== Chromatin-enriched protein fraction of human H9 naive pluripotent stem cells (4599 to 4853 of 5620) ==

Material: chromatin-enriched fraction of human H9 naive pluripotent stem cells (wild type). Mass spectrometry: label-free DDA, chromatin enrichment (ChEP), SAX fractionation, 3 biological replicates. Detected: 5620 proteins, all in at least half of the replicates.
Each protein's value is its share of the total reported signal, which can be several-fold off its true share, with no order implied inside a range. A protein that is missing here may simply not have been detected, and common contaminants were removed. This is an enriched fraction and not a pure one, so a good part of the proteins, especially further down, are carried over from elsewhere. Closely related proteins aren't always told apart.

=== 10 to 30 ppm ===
gene	name	annotated in
AASDH	Beta-alanine-activating enzyme	
ABHD10	Palmitoyl-protein thioesterase ABHD10, mitochondrial	mitochondrion
ABLIM1	Actin-binding LIM protein 1	cytoplasm and cytoskeleton
ACADM	Medium-chain specific acyl-CoA dehydrogenase, mitochondrial	mitochondrion
ACOT13	Acyl-coenzyme A thioesterase 13	cytoplasm and cytosol
AFTPH	Aftiphilin	cytoplasm and perinuclear region
AGAP1	Arf-GAP with GTPase, ANK repeat and PH domain-containing protein 1	cytoplasm
ALAD	Delta-aminolevulinic acid dehydratase	cytoplasm and cytosol
ALG5	Dolichyl-phosphate beta-glucosyltransferase	endoplasmic reticulum
ALMS1	Centrosome-associated protein ALMS1	cytoplasm and cytoskeleton
ANKHD1	Ankyrin repeat and KH domain-containing protein 1	cytoplasm
ANXA1	Annexin A1	nucleus and cytoplasm
AP4S1	AP-4 complex subunit sigma-1	Golgi
AP5B1	AP-5 complex subunit beta-1	
APAF1	Apoptotic protease-activating factor 1	cytoplasm
APBB1	Amyloid beta precursor protein binding family B member 1	cell membrane and cytoplasm
APOO	MICOS complex subunit MIC26	mitochondrion and secreted
ARID4A	AT-rich interactive domain-containing protein 4A	nucleus
ARMCX1	Armadillo repeat-containing X-linked protein 1	mitochondrion
ARMCX2	Armadillo repeat-containing X-linked protein 2	mitochondrion
ARMCX3	Armadillo repeat-containing X-linked protein 3	mitochondrion and cytoplasm
ASAP1	Arf-GAP with SH3 domain, ANK repeat and PH domain-containing protein 1	cytoplasm and membrane
ATG2B	Autophagy-related protein 2 homolog B	preautophagosomal structure membrane and lipid droplet
ATG9A	Autophagy-related protein 9A	preautophagosomal structure membrane and cytoplasmic vesicle
ATP1A3	Sodium/potassium-transporting ATPase subunit alpha-3	cell membrane
ATP2C1	Calcium-transporting ATPase type 2C member 1	Golgi
B4DTA9	MTOR-associated protein MEAK7	
BET1	BET1 homolog	endoplasmic reticulum and Golgi
BLOC1S1	Biogenesis of lysosome-related organelles complex 1 subunit 1	mitochondrion and cytoplasm
BLZF1	Golgin-45	Golgi and nucleus
BMP2K	BMP-2-inducible protein kinase	nucleus
BOD1	Biorientation of chromosomes in cell division protein 1	cytoplasm and cytoskeleton
BORCS6	BLOC-1-related complex subunit 6	lysosome
C11orf68	UPF0696 protein C11orf68	
C1GALT1	Glycoprotein-N-acetylgalactosamine 3-beta-galactosyltransferase 1	membrane
CABIN1	Calcineurin-binding protein cabin-1	nucleus
CAP2	Adenylyl cyclase-associated protein 2	cell membrane
CARMIL2	Capping protein, Arp2/3 and myosin-I linker protein 2	cytoplasm and cytoskeleton
CC2D1B	Coiled-coil and C2 domain-containing protein 1B	nucleus
CDC42BPG	Serine/threonine-protein kinase MRCK gamma	cytoplasm
CDK10	Cyclin-dependent kinase 10	cytoplasm and cytoskeleton
CDK16	Cyclin-dependent kinase 16	cytoplasm and cytoplasmic vesicle
CDK17	Cyclin-dependent kinase 17	
CDK18	Cyclin-dependent kinase 18	
CDK6	Cyclin-dependent kinase 6	cytoplasm and nucleus
CDYL	Chromodomain Y-like protein	nucleus and chromosome
CEMIP2	Cell surface hyaluronidase CEMIP2	cell membrane
CENPU	Centromere protein U	cytoplasm and nucleus
CEP192	Centrosomal protein of 192 kDa	cytoplasm and cytoskeleton
CHFR	E3 ubiquitin-protein ligase CHFR	nucleus and pml body
CHMP2A	Charged multivesicular body protein 2a	late endosome membrane and nucleus
CHRAC1	Chromatin accessibility complex protein 1	nucleus
CIC	Protein capicua homolog	nucleus
CIR1	Corepressor interacting with RBPJ 1	nucleus and cytoplasm
CLK4	Dual specificity protein kinase CLK4	nucleus
CLPTM1	Putative lipid scramblase CLPTM1	membrane
COMMD1	COMM domain-containing protein 1	nucleus and cytoplasm
CRYZL1	Quinone oxidoreductase-like protein 1	early endosome
CSNK1G2/CSNK1G3	Casein kinase I isoform gamma-2	cytoplasm and cell cortex
CTU1	Cytoplasmic tRNA 2-thiolation protein 1	cytoplasm
DAB2IP	Disabled homolog 2-interacting protein	cytoplasm and cell membrane
DALRD3	DALR anticodon-binding domain-containing protein 3	
DDB2	DNA damage-binding protein 2	nucleus and chromosome
DECR1	2,4-dienoyl-CoA reductase [(3E)-enoyl-CoA-producing], mitochondrial	mitochondrion
DEPDC5	GATOR1 complex protein DEPDC5	lysosome and cytoplasm
DGKA	Diacylglycerol kinase alpha	cytoplasm and cytosol
DIAPH3	Protein diaphanous homolog 3	cytoplasm and nucleus
DTNB	Dystrobrevin beta	cytoplasm and postsynaptic density
DYM	Dymeclin	cytoplasm and Golgi
ERCC5	DNA excision repair protein ERCC-5	nucleus and chromosome
ERMP1	Endoplasmic reticulum metallopeptidase 1	endoplasmic reticulum
ERVK3-1	Endogenous retrovirus group K3 member 1	
ESCO1	N-acetyltransferase ESCO1	nucleus and chromosome
ETFA	Electron transfer flavoprotein subunit alpha, mitochondrial	mitochondrion
FAM118B	Protein FAM118B	nucleus and cajal body
FAM120B	Constitutive coactivator of peroxisome proliferator-activated receptor gamma	nucleus
FAM177A1	Protein FAM177A1	
FAM83G	Protein FAM83G	cytoplasm and cytosol
FANCA	Fanconi anemia group A protein	nucleus and cytoplasm
FANCG	Fanconi anemia group G protein	nucleus and cytoplasm
FBLIM1	Filamin-binding LIM protein 1	cell junction and focal adhesion
FGD6	FYVE, RhoGEF and PH domain-containing protein 6	cytoplasm and cytoskeleton
FGFR3/FGFR1	Fibroblast growth factor receptor 3	cell membrane and cytoplasmic vesicle
FIGNL1	Fidgetin-like protein 1	nucleus and cytoplasm
FOCAD	Focadhesin	cell junction and focal adhesion
GABARAPL2	Gamma-aminobutyric acid receptor-associated protein-like 2	cytoplasmic vesicle and autophagosome
GABPB1	GA-binding protein subunit beta-1	nucleus
GALNT6	Polypeptide N-acetylgalactosaminyltransferase 6	Golgi
GALNT7	N-acetylgalactosaminyltransferase 7	Golgi
GALT	Galactose-1-phosphate uridylyltransferase	
GAN	Gigaxonin	cytoplasm and cytoskeleton
GATAD2B	Transcriptional repressor p66-beta	nucleus and chromosome
GCNT1	Beta-1,3-galactosyl-O-glycosyl-glycoprotein beta-1,6-N-acetylglucosaminyltransferase	Golgi
GDPD1	Lysophospholipase D GDPD1	cytoplasm and membrane
GFM2	Ribosome-releasing factor 2, mitochondrial	mitochondrion
GLCCI1	Glucocorticoid-induced transcript 1 protein	
GMPPB	Mannose-1-phosphate guanylyltransferase catalytic subunit beta	cytoplasm
GOLPH3L	Golgi phosphoprotein 3-like	Golgi
GPATCH11	G patch domain-containing protein 11	chromosome and centromere
GPBP1L1	Vasculin-like protein 1	nucleus
GPX2	Glutathione peroxidase 2	cytoplasm and cytosol
GRB10	Growth factor receptor-bound protein 10	cytoplasm
GTPBP3	5-taurinomethyluridine-[tRNA] synthase subunit GTPB3, mitochondrial	mitochondrion and cytoplasm
GUF1	Translation factor GUF1, mitochondrial	mitochondrion
HERC5	E3 ISG15--protein ligase HERC5	cytoplasm and perinuclear region
HIBADH	3-hydroxyisobutyrate dehydrogenase, mitochondrial	mitochondrion
HIF1AN	Hypoxia-inducible factor 1-alpha inhibitor	nucleus and cytoplasm
HIKESHI	Protein Hikeshi	cytoplasm and cytosol
HM13	Signal peptide peptidase	endoplasmic reticulum and membrane
HROB	Homologous recombination OB-fold protein	nucleus and chromosome
IBTK	Inhibitor of Bruton tyrosine kinase	cytoplasm and membrane
INTS6L	Integrator complex subunit 6-like	
IQCB1	IQ calmodulin-binding motif-containing protein 1	cytoplasm and cytoskeleton
ITFG2	KICSTOR complex protein ITFG2	lysosome
KDM1B	Lysine-specific histone demethylase 2	nucleus and chromosome
KEAP1	Kelch-like ECH-associated protein 1	cytoplasm and nucleus
KGD4	Alpha-ketoglutarate dehydrogenase component 4	mitochondrion
KHDC3L	KH domain-containing protein 3	cytoplasm and cell cortex
KHDC4	KH homology domain-containing protein 4	nucleus and cytoplasm
KLC2	Kinesin light chain 2	cytoplasm and cytoskeleton
LRATD2	Protein LRATD2	
LRRC42	Leucine-rich repeat-containing protein 42	
LRRC57	Leucine-rich repeat-containing protein 57	membrane
LYN	Tyrosine-protein kinase Lyn	cell membrane and nucleus
MAP1LC3B/MAP1LC3B2/MAP1LC3A	Microtubule-associated protein 1 light chain 3 beta	cytoplasmic vesicle and autophagosome membrane
MAP7D3	MAP7 domain-containing protein 3	cytoplasm and cytoskeleton
MAPK12	Mitogen-activated protein kinase 12	cytoplasm and nucleus
MCAT	Malonyl-CoA-acyl carrier protein transacylase, mitochondrial	mitochondrion
MCCC2	Methylcrotonoyl-CoA carboxylase beta chain, mitochondrial	mitochondrion
MCM8	DNA helicase MCM8	nucleus and chromosome
MED30	Mediator of RNA polymerase II transcription subunit 30	nucleus
MELK	Maternal embryonic leucine zipper kinase	cell membrane
MGAT2	Alpha-1,6-mannosyl-glycoprotein 2-beta-N-acetylglucosaminyltransferase	Golgi
MID1	E3 ubiquitin-protein ligase Midline-1	cytoplasm and cytoskeleton
MRPL49	Large ribosomal subunit protein mL49	mitochondrion
MRPS30	Large ribosomal subunit protein mL65	mitochondrion
MRPS34	Small ribosomal subunit protein mS34	mitochondrion
MRPS7	Small ribosomal subunit protein uS7m	mitochondrion
MRTFA	Myocardin-related transcription factor A	cytoplasm and nucleus
MTCL2	Microtubule cross-linking factor 2	cytoplasm and cytoskeleton
MTHFS	5-formyltetrahydrofolate cyclo-ligase	cytoplasm
MTMR9	Myotubularin-related protein 9	cytoplasm and cell projection
MTX3	Metaxin-3	mitochondrion
MYBL2	Myb-related protein B	nucleus
MYCBP2	E3 ubiquitin-protein ligase MYCBP2	nucleus and cell projection
MYDGF	Myeloid-derived growth factor	secreted and endoplasmic reticulum
MYO19	Unconventional myosin-XIX	mitochondrion and cytoplasm
NAA20	N-alpha-acetyltransferase 20	cytoplasm and nucleus
NAPRT	Nicotinate phosphoribosyltransferase	cytoplasm and cytosol
NCSTN	Nicastrin	membrane and cytoplasmic vesicle membrane
NEK4	Serine/threonine-protein kinase Nek4	cell projection and cilium
NFE2L1	Endoplasmic reticulum membrane sensor NFE2L1	endoplasmic reticulum and nucleus
NFS1	Cysteine desulfurase	mitochondrion and cytoplasm
NIPSNAP3A	Protein NipSnap homolog 3A	cytoplasm and cytosol
NKTR	NK-tumor recognition protein	cell membrane
NNT	NAD(P) transhydrogenase, mitochondrial	mitochondrion
NOTCH1	Neurogenic locus notch homolog protein 1	cell membrane and late endosome membrane
NQO1	NAD(P)H dehydrogenase [quinone] 1	cytoplasm and cytosol
NUFIP1	FMR1-interacting protein NUFIP1	nucleus
OCLN	Occludin	cell membrane and cell junction
OIP5	Protein Mis18-beta	nucleus and chromosome
OPLAH	5-oxoprolinase	cytoplasm and cytosol
PACS1	Phosphofurin acidic cluster sorting protein 1	Golgi
PCCB	Propionyl-CoA carboxylase beta chain, mitochondrial	mitochondrion
PDCL	Phosducin-like protein	cell projection and cilium
PDLIM2	PDZ and LIM domain protein 2	cytoplasm and nucleus
PECR	Peroxisomal trans-2-enoyl-CoA reductase	peroxisome
PEX19/DCAF8	Peroxisomal biogenesis factor 19	cytoplasm and peroxisome
PHF12	PHD finger protein 12	nucleus
PKP4	Plakophilin-4	cell junction and desmosome
PLOD3	Multifunctional procollagen lysine hydroxylase and glycosyltransferase LH3	rough endoplasmic reticulum and endoplasmic reticulum
POT1	Protection of telomeres protein 1	nucleus and chromosome
PPP1R13L	RelA-associated inhibitor	cytoplasm and nucleus
PPP1R2/PPP1R2B	Protein phosphatase inhibitor 2	
PPP2R5A	Serine/threonine-protein phosphatase 2A 56 kDa regulatory subunit alpha isoform	cytoplasm and nucleus
PPP6R1	Serine/threonine-protein phosphatase 6 regulatory subunit 1	cytoplasm
PRDM10	PR domain zinc finger protein 10	nucleus
PRKAR2B	cAMP-dependent protein kinase type II-beta regulatory subunit	cytoplasm and cell membrane
PSMG3	Proteasome assembly chaperone 3	
PTK7	Inactive tyrosine-protein kinase 7	membrane and cell junction
PTP4A2	Protein tyrosine phosphatase type IVA 2	cell membrane and early endosome
PTPRU	Receptor-type tyrosine-protein phosphatase U	cell junction and cell membrane
PTRHD1	Putative peptidyl-tRNA hydrolase PTRHD1	
QRSL1	Glutamyl-tRNA(Gln) amidotransferase subunit A, mitochondrial	mitochondrion
QTRT1	Queuine tRNA-ribosyltransferase catalytic subunit 1	cytoplasm and mitochondrion
R3HCC1L	Coiled-coil domain-containing protein R3HCC1L	
RAB3IP	Rab-3A-interacting protein	cytoplasm and nucleus
RABGEF1	Rab5 GDP/GTP exchange factor	cytoplasm and early endosome
RABIF	Guanine nucleotide exchange factor MSS4	
RAD18	E3 ubiquitin-protein ligase RAD18	nucleus and cytoplasm
RANGRF	Ran guanine nucleotide release factor	nucleus and cytoplasm
RBM23	Probable RNA-binding protein 23	nucleus
RCHY1	RING finger and CHY zinc finger domain-containing protein 1	nucleus and cytoplasm
REC8	Meiotic recombination protein REC8 homolog	nucleus and chromosome
RMDN1	Regulator of microtubule dynamics protein 1	cytoplasm and cytoskeleton
RNF10	E3 ubiquitin-protein ligase RNF10	cytoplasm and nucleus
RP9	Retinitis pigmentosa 9 protein	nucleus
RPL37A	Large ribosomal subunit protein eL43	cytoplasm
RPS6KA3	Ribosomal protein S6 kinase alpha-3	nucleus and cytoplasm
RPS6KB1	Ribosomal protein S6 kinase beta-1	synapse and synaptosome
SAV1	Protein salvador homolog 1	nucleus and cytoplasm
SCAMP2	Secretory carrier-associated membrane protein 2	Golgi and recycling endosome membrane
SCNM1	Sodium channel modifier 1	nucleus and nucleoplasm
SENP8	Sentrin-specific protease 8	
SGO1	Shugoshin 1	nucleus and chromosome
SH3KBP1	SH3 domain-containing kinase-binding protein 1	cytoplasm and cytoskeleton
SKP2	S-phase kinase-associated protein 2	cytoplasm and nucleus
SLC39A10	Zinc transporter ZIP10	cell membrane and apical cell membrane
SLC7A5	Large neutral amino acids transporter small subunit 1	apical cell membrane and cell membrane
SLC9A1	Sodium/hydrogen exchanger 1	cell membrane and basolateral cell membrane
SMARCAL1	SWI/SNF-related matrix-associated actin-dependent regulator of chromatin subfamily A-like protein 1	nucleus
SMG7	Nonsense-mediated mRNA decay factor SMG7	cytoplasm and nucleus
SP8/SP9	Transcription factor Sp8	nucleus
SPARC	SPARC	secreted and extracellular space
SPATS2	Spermatogenesis-associated serine-rich protein 2	cytoplasm
SPDL1	Protein Spindly	cytoplasm and cytoskeleton
SPG21	Maspardin	cytoplasm and cytosol
STK38	Serine/threonine-protein kinase 38	nucleus and cytoplasm
SYT2	Synaptotagmin-2	cytoplasmic vesicle and secretory vesicle
SZRD1	SUZ RNA-binding domain-containing	
TBC1D31	TBC1 domain family member 31	cytoplasm and cytoskeleton
TBC1D4	TBC1 domain family member 4	cytoplasm
TCEAL4	Transcription elongation factor A protein-like 4	nucleus
TEC	Tyrosine-protein kinase Tec	cytoplasm and cell membrane
TGFBRAP1	Transforming growth factor-beta receptor-associated protein 1	cytoplasm and early endosome
TM9SF4	Transmembrane 9 superfamily member 4	membrane and Golgi
TMEM11	Transmembrane protein 11, mitochondrial	mitochondrion
TMT1A	Thiol S-methyltransferase TMT1A	lipid droplet and endoplasmic reticulum
TNFAIP8	Tumor necrosis factor alpha-induced protein 8	cytoplasm
TOR1A	Torsin-1A	endoplasmic reticulum and nucleus
TRADD	Tumor necrosis factor receptor type 1-associated DEATH domain protein	nucleus and cytoplasm
TRIM38	E3 ubiquitin-protein ligase TRIM38	cytoplasm
TRIP4	Activating signal cointegrator 1	nucleus and cytoplasm
TSC1-PDGFRB	TSC1-PDGFEB fusion protein	
TUFT1	Tuftelin	secreted
URI1	Unconventional prefoldin RPB5 interactor 1	nucleus and cytoplasm
USF2	Upstream stimulatory factor 2	nucleus
VAMP8	Vesicle-associated membrane protein 8	lysosome and early endosome membrane
VPS26B	Vacuolar protein sorting-associated protein 26B	cytoplasm and membrane
VPS50	Syndetin	recycling endosome and membrane
VTI1A	Vesicle transport through interaction with t-SNAREs homolog 1A	cytoplasmic vesicle and Golgi
WDR64	WD repeat-containing protein 64	
WDR83	WD repeat domain-containing protein 83	cytoplasm and lysosome
WDSUB1	WD repeat, SAM and U-box domain-containing protein 1	
WWP2	NEDD4-like E3 ubiquitin-protein ligase WWP2	nucleus
ZDHHC17	Palmitoyltransferase ZDHHC17	Golgi and cytoplasmic vesicle membrane
ZNF195	Zinc finger protein 195	nucleus
ZNF280B	Zinc finger protein 280B	nucleus
ZNF423	Zinc finger protein 423	nucleus
ZNF486	Zinc finger protein 486	nucleus
ZNF552	Zinc finger protein 552	nucleus
ZNF574	Zinc finger protein 574	nucleus
ZNF593	Zinc finger protein 593	nucleus and nucleolus
ZNF676	Zinc finger protein 676	
ZNF830	Zinc finger protein 830	nucleus and chromosome